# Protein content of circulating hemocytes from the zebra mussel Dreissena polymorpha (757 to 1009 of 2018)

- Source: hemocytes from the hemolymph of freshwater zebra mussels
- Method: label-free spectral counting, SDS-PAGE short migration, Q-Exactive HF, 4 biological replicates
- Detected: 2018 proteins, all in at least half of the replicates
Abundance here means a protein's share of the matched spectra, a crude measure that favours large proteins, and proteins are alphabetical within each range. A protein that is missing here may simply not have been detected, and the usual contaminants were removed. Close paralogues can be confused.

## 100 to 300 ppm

| gene | description |
| --- | --- |
| A0A9D4NLG1 | proton-translocating NAD(P)(+) transhydrogenase |
| COX1 | Cytochrome c oxidase subunit 1 |
| DPMN_000110 | CCHC-type domain-containing protein |
| DPMN_000684 | Synembryn-A |
| DPMN_000778 | Eukaryotic translation initiation factor 3 subunit M |
| DPMN_000785 | MYG1 |
| DPMN_000923 | Protein Sur-8 homolog |
| DPMN_001584 | RNA-binding protein cabeza-like |
| DPMN_001585 | Beta-ureidopropionase |
| DPMN_002050 | NAD-dependent epimerase/dehydratase domain-containing protein |
| DPMN_003957 | F5/8 type C domain-containing protein |
| DPMN_004830 | MARVEL domain-containing protein |
| DPMN_005114 | Ferritin |
| DPMN_005633 | Fibronectin type-III domain-containing protein |
| DPMN_006176 | Uncharacterized protein |
| DPMN_007431 | Nck-associated protein 1 |
| DPMN_007433 | Uncharacterized protein |
| DPMN_008342 | Nudix hydrolase domain-containing protein |
| DPMN_010003 | Ribosomal protein L15 |
| DPMN_011026 | UBA domain-containing protein |
| DPMN_011252 | Protein-tyrosine sulfotransferase |
| DPMN_011423 | Prenylcysteine lyase domain-containing protein |
| DPMN_012428 | Proline dehydrogenase |
| DPMN_012858 | Uncharacterized protein |
| DPMN_012866 | Enoyl reductase (ER) domain-containing protein |
| DPMN_013181 | Uncharacterized protein |
| DPMN_015106 | H15 domain-containing protein |
| DPMN_015176 | Bleomycin hydrolase |
| DPMN_015265 | Uncharacterized protein |
| DPMN_015480 | Uncharacterized protein |
| DPMN_017991 | Uncharacterized protein |
| DPMN_021448 | FAD-dependent oxidoreductase 2 FAD-binding domain-containing protein |
| DPMN_022449 | Proteasome subunit beta |
| DPMN_024512 | mitogen-activated protein kinase kinase |
| DPMN_024520 | 40S ribosomal protein S24 |
| DPMN_024576 | 2-oxoglutarate dehydrogenase E1 component/KDG C-terminal domain-containing protein |
| DPMN_024711 | Uncharacterized protein |
| DPMN_025240 | Uncharacterized protein |
| DPMN_025438 | DBC1/CARP1 catalytically inactive NUDIX hydrolase domain-containing protein |
| DPMN_025889 | Uncharacterized protein |
| DPMN_026205 | Uncharacterized protein |
| DPMN_026357 | Serine hydroxymethyltransferase |
| DPMN_026575 | PCI domain-containing protein |
| DPMN_026700 | SRCR domain-containing protein |
| DPMN_026702 | SRCR domain-containing protein |
| DPMN_026703 | Peptidase S1 domain-containing protein |
| DPMN_026817 | Peptidase M16 N-terminal domain-containing protein |
| DPMN_027016 | EF-hand domain-containing protein |
| DPMN_027039 | Ras GTPase-activating protein-binding protein 2 |
| DPMN_027131 | Uncharacterized protein |
| DPMN_027439 | Sulfatase N-terminal domain-containing protein |
| DPMN_030489 | C2 domain-containing protein |
| DPMN_031888 | Sulfatase N-terminal domain-containing protein |
| DPMN_032503 | Ectonucleotide pyrophosphatase/phosphodiesterase family member 5 |
| DPMN_032732 | Rho GTPase activating protein |
| DPMN_032751 | Filamin-A |
| DPMN_034033 | Charged multivesicular body protein 2a |
| DPMN_034330 | E2 ubiquitin-conjugating enzyme |
| DPMN_035263 | Band 7 domain-containing protein |
| DPMN_035704 | Neutral ceramidase |
| DPMN_035721 | Hydroxyacyl-coenzyme A dehydrogenase, mitochondrial |
| DPMN_035855 | Large ribosomal subunit protein eL34 |
| DPMN_036767 | PSI domain-containing protein |
| DPMN_037632 | Uncharacterized protein |
| DPMN_038395 | Acidic leucine-rich nuclear phosphoprotein 32 family member A |
| DPMN_040948 | Rho GTPase-activating protein 1 |
| DPMN_041224 | Uncharacterized protein |
| DPMN_043234 | Sorting nexin-3 |
| DPMN_044458 | Uncharacterized protein |
| DPMN_044997 | Importin subunit alpha |
| DPMN_045064 | Uncharacterized protein |
| DPMN_046119 | Cathepsin L |
| DPMN_048300 | Large ribosomal subunit protein eL36 |
| DPMN_048527 | Elongation factor 1-beta |
| DPMN_049059 | Surfeit locus protein 4 |
| DPMN_049566 | carnitine O-palmitoyltransferase |
| DPMN_050942 | Uncharacterized protein |
| DPMN_051086 | C2 domain-containing protein |
| DPMN_051147 | Cystatin domain-containing protein |
| DPMN_052952 | Thioredoxin peroxidase |
| DPMN_053372 | Aldehyde dehydrogenase domain-containing protein |
| DPMN_054108 | Histone-binding protein RBBP4-like N-terminal domain-containing protein |
| DPMN_056128 | Ig-like domain-containing protein |
| DPMN_056791 | Uncharacterized protein |
| DPMN_056893 | Peptidoglycan-recognition protein |
| DPMN_057215 | Transmembrane 9 superfamily member |
| DPMN_057576 | Proteasome subunit beta |
| DPMN_058196 | Cystathionine beta-synthase |
| DPMN_058200 | Uncharacterized protein |
| DPMN_058202 | Phosphatidylinositol 3-kinase |
| DPMN_058840 | WH2 domain-containing protein |
| DPMN_060405 | Secreted protein |
| DPMN_062233 | Uncharacterized protein |
| DPMN_062785 | Uncharacterized protein |
| DPMN_063211 | Deoxynucleoside kinase domain-containing protein |
| DPMN_063739 | Uncharacterized protein |
| DPMN_065357 | Uncharacterized protein |
| DPMN_065810 | Cytochrome P450 20A1 |
| DPMN_067559 | Ornithine aminotransferase |
| DPMN_070505 | Proteasome subunit alpha type |
| DPMN_075585 | Transmembrane protein 192 |
| DPMN_075817 | Electron transfer flavoprotein subunit beta |
| DPMN_076550 | beta-mannosidase |
| DPMN_077983 | Nucleoside phosphorylase domain-containing protein |
| DPMN_078124 | Alkylglycerone-phosphate synthase |
| DPMN_078414 | Rho guanine nucleotide exchange factor |
| DPMN_079587 | t-SNARE coiled-coil homology domain-containing protein |
| DPMN_079642 | Apple domain-containing protein |
| DPMN_079866 | Uncharacterized protein |
| DPMN_080281 | NAC-A/B domain-containing protein |
| DPMN_081428 | DEK-C domain-containing protein |
| DPMN_081516 | Src kinase-associated phosphoprotein 2 |
| DPMN_081712 | Importin N-terminal domain-containing protein |
| DPMN_082337 | Ras-related protein Rab-10 |
| DPMN_083574 | Uroporphyrinogen decarboxylase |
| DPMN_083797 | FYN-binding protein |
| DPMN_084408 | Ribosomal protein L37 |
| DPMN_084468 | ATPase AAA-type core domain-containing protein |
| DPMN_084568 | Proteasome subunit alpha type |
| DPMN_085914 | AP-3 complex subunit delta domain-containing protein |
| DPMN_086530 | Dipeptidyl peptidase 3 |
| DPMN_086615 | GOLD domain-containing protein |
| DPMN_086853 | Poly [ADP-ribose] polymerase |
| DPMN_087123 | Uncharacterized protein |
| DPMN_087731 | Stress-induced-phosphoprotein 1 |
| DPMN_088723 | Thioredoxin domain-containing protein |
| DPMN_088750 | Uncharacterized protein |
| DPMN_089938 | Uncharacterized protein |
| DPMN_091573 | MIF4G domain-containing protein |
| DPMN_091790 | Eukaryotic translation initiation factor 2 subunit 1 |
| DPMN_092291 | alanine transaminase |
| DPMN_094886 | Uncharacterized protein |
| DPMN_094977 | B30.2/SPRY domain-containing protein |
| DPMN_095497 | Carboxypeptidase Q |
| DPMN_095514 | Heat shock protein 70 |
| DPMN_095650 | Sulfide:quinone oxidoreductase, mitochondrial |
| DPMN_095697 | ADF-H domain-containing protein |
| DPMN_095967 | SAP domain-containing protein |
| DPMN_095973 | maleylacetoacetate isomerase |
| DPMN_096295 | Protein transport protein SEC23 |
| DPMN_097311 | Tryptophan--tRNA ligase, cytoplasmic |
| DPMN_097360 | Beta-lactamase-related domain-containing protein |
| DPMN_097485 | CCHC-type domain-containing protein |
| DPMN_097580 | Methyltransferase domain-containing protein |
| DPMN_097596 | Uncharacterized protein |
| DPMN_097718 | cathepsin X |
| DPMN_098890 | PX domain-containing protein |
| DPMN_099614 | Uncharacterized protein |
| DPMN_099622 | Uncharacterized protein |
| DPMN_099625 | Uncharacterized protein |
| DPMN_100118 | Importin N-terminal domain-containing protein |
| DPMN_101365 | Methyltransferase type 11 domain-containing protein |
| DPMN_101506 | RRM domain-containing protein |
| DPMN_103865 | Suppressor of G2 allele of SKP1 |
| DPMN_105001 | Eukaryotic translation initiation factor 3 subunit I |
| DPMN_106336 | Speckle targeted PIP5K1A-regulated poly(A) polymerase |
| DPMN_108006 | arginine--tRNA ligase |
| DPMN_108110 | Tubulin beta chain |
| DPMN_108681 | Acid ceramidase |
| DPMN_109292 | Ferritin |
| DPMN_110234 | Secretory carrier-associated membrane protein |
| DPMN_110418 | Electron transfer flavoprotein alpha/beta-subunit N-terminal domain-containing protein |
| DPMN_110729 | SH2 domain-containing protein |
| DPMN_111794 | Large ribosomal subunit protein uL29 |
| DPMN_112561 | Upf1 domain-containing protein |
| DPMN_112579 | Osteoclast-stimulating factor 1 |
| DPMN_112919 | ATP synthase alpha subunit C-terminal domain-containing protein |
| DPMN_113046 | Peroxisomal multifunctional enzyme type 2 |
| DPMN_113413 | Tyrosine-protein kinase |
| DPMN_114027 | Translocon-associated protein subunit beta |
| DPMN_115108 | Tyrosine-protein kinase |
| DPMN_115168 | SHC-transforming protein 1 |
| DPMN_116482 | Band 7 domain-containing protein |
| DPMN_116978 | Tumor suppressor candidate 3 |
| DPMN_117003 | Uncharacterized protein |
| DPMN_117301 | Beta-galactosidase |
| DPMN_117986 | RuvB-like helicase |
| DPMN_118096 | Uncharacterized protein |
| DPMN_119540 | V-SNARE coiled-coil homology domain-containing protein |
| DPMN_121039 | Uncharacterized protein |
| DPMN_121040 | DCC-interacting protein 13-alpha |
| DPMN_121150 | IMP dehydrogenase/GMP reductase domain-containing protein |
| DPMN_121292 | SMC hinge domain-containing protein |
| DPMN_121496 | UspA domain-containing protein |
| DPMN_122191 | DNA replication licensing factor MCM2 |
| DPMN_123023 | Exocyst complex component 8 |
| DPMN_125413 | Uncharacterized protein |
| DPMN_125927 | ubiquitinyl hydrolase 1 |
| DPMN_126289 | Uncharacterized protein |
| DPMN_127647 | Hypoxia up-regulated protein 1 |
| DPMN_128611 | NTR domain-containing protein |
| DPMN_129831 | ADF-H domain-containing protein |
| DPMN_129948 | Heme-binding protein 2 |
| DPMN_129970 | protein-tyrosine-phosphatase |
| DPMN_130578 | Phenylalanyl tRNA synthetase beta chain core domain-containing protein |
| DPMN_130741 | Galectin |
| DPMN_131656 | Uncharacterized protein |
| DPMN_132503 | Acetyl-coenzyme A carboxylase carboxyl transferase subunit beta domain-containing protein |
| DPMN_132878 | phosphatidylinositol-3,4,5-trisphosphate 5-phosphatase |
| DPMN_140321 | Methanethiol oxidase |
| DPMN_140453 | Glycoside hydrolase family 38 N-terminal domain-containing protein |
| DPMN_143066 | Band 7 domain-containing protein |
| DPMN_143675 | Uncharacterized protein |
| DPMN_145072 | Uncharacterized protein |
| DPMN_145833 | Uncharacterized protein |
| DPMN_145838 | Ras-related protein Rab-14 |
| DPMN_147819 | Small ribosomal subunit protein uS7 domain-containing protein |
| DPMN_148507 | Thioredoxin domain-containing protein |
| DPMN_149538 | Leucine-rich repeat flightless-interacting protein 2 |
| DPMN_149697 | proteasome endopeptidase complex |
| DPMN_150788 | Glutamine synthetase |
| DPMN_153371 | Signal transducer and activator of transcription |
| DPMN_154082 | Large ribosomal subunit protein eL28 |
| DPMN_155903 | non-specific serine/threonine protein kinase |
| DPMN_157694 | Phospholipid scramblase |
| DPMN_158039 | Uncharacterized protein |
| DPMN_158979 | Peptidase C14 caspase domain-containing protein |
| DPMN_159697 | N-alpha-acetyltransferase 15, NatA auxiliary subunit |
| DPMN_161814 | Coatomer WD associated region domain-containing protein |
| DPMN_163156 | Signal recognition particle subunit SRP72 |
| DPMN_166289 | G-protein coupled receptors family 1 profile domain-containing protein |
| DPMN_167206 | Uncharacterized protein |
| DPMN_167855 | C2 domain-containing protein |
| DPMN_169694 | AAA+ ATPase domain-containing protein |
| DPMN_170395 | Lysine--tRNA ligase |
| DPMN_170874 | Uncharacterized protein |
| DPMN_170993 | Carbonic anhydrase |
| DPMN_171208 | Small nuclear ribonucleoprotein Sm D1 |
| DPMN_171517 | Proteasome subunit beta |
| DPMN_174096 | K Homology domain-containing protein |
| DPMN_174275 | Peptidyl-prolyl cis-trans isomerase |
| DPMN_174955 | Xylose isomerase |
| DPMN_175951 | E3 ubiquitin-protein ligase |
| DPMN_177217 | IMD domain-containing protein |
| DPMN_177961 | non-specific serine/threonine protein kinase |
| DPMN_179568 | Medium-chain specific acyl-CoA dehydrogenase, mitochondrial |
| DPMN_179722 | EF-hand domain-containing protein |
| DPMN_179820 | DNA replication licensing factor MCM4 |
| DPMN_181099 | Uncharacterized protein |
| DPMN_181602 | Tr-type G domain-containing protein |
| DPMN_181711 | Uncharacterized protein |
| DPMN_182361 | Peptidase C14 caspase domain-containing protein |
| DPMN_183034 | RRM domain-containing protein |
| DPMN_187128 | Uncharacterized protein |
| DPMN_187821 | small monomeric GTPase |
| DPMN_188013 | Nucleolar protein 58 |
| DPMN_188826 | DNA topoisomerase 2 |
| DPMN_190152 | Tetraspanin |
| DPMN_190724 | Enoyl-CoA hydratase, mitochondrial |
| DPMN_192605 | Tetratricopeptide SHNi-TPR domain-containing protein |
| DPMN_193103 | V-type proton ATPase subunit |
| DPMN_194807 | Heat shock protein 70 |
| MCM7 | DNA replication licensing factor MCM7 |